Fbn2, Fibrillin-2, Rattus norvegicus [F1M5Q4]

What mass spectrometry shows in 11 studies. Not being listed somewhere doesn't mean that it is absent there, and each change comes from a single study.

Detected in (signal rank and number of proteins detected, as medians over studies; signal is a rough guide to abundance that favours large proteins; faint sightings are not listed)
- biotube graft | no. 45 of 1600 (1 study)
- bone marrow mesenchymal stromal cells | no. 510 of 7300 (1 study)
- primitive heart tube | no. 690 of 7100 (1 study)
- periodontal ligament | no. 220 of 600 (1 study)
- glomerulus | no. 1600 of 6200 (1 study)
- heart primordium | no. 1700 of 7200 (1 study)
- submandibular gland | no. 1700 of 4700 (1 study)
- ovary | no. 1400 of 2400 (1 study)
- astrocytes | no. 2100 of 3700 (1 study)
- heart | no. 3200 of 5500 (2 studies, 3000 to 3400)
- kidney tubules | no. 3600 of 5900 (1 study)
- INS-1E cells | no. 7000 of 10000 (1 study)

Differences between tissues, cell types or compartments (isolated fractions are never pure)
- Rattus norvegicus; tubules vs glomeruli, after ex vivo perifusion: 5.7x lower (n=3)